## Central carbon and energy metabolites in human small airway epithelial cells at the start of hMPV infection

Primary human small airway epithelial cells were grown to near confluence, moved to basal medium without growth factors for 3 hours, and then infected with human metapneumovirus (hMPV) at a multiplicity of infection of 3. This sample was taken at the time of infection. Hydrophilic-interaction LC-MS measured a targeted panel of glycolytic, pentose phosphate, TCA-cycle and redox-cofactor metabolites. hMPV is a pneumovirus, a negative-strand RNA virus that causes lower respiratory tract infections.

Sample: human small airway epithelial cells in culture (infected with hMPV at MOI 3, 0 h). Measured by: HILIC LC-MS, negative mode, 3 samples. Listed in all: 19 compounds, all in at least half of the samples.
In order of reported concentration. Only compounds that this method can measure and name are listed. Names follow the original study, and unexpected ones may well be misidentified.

Rank,Molecule
1,ATP
2,AMP
3,ADP
4,"Fructose 1,6-bisphosphate"
5,Malic acid
6,NADH
7,Erythrose 4-phosphate
8,Hexose phosphate
9,NAD+
10,Citric acid or Isocitric acid
11,Pentose phosphate
12,6-Phosphogluconic acid
13,NADPH
14,Sedoheptulose 7-phosphate
15,Phosphoenolpyruvic acid
16,NADP+
17,2-Phosphoglyceric acid or 3-Phosphoglyceric acid
18,Acetyl-CoA
19,FAD

Adenine nucleotides lead the panel, with ATP first. AMP ranks well above ADP, which can partly reflect ATP breakdown between harvest and quenching. Glycolytic and pentose phosphate intermediates such as fructose 1,6-bisphosphate, hexose phosphate and erythrose 4-phosphate follow at lower levels, with FAD and acetyl-CoA at the bottom.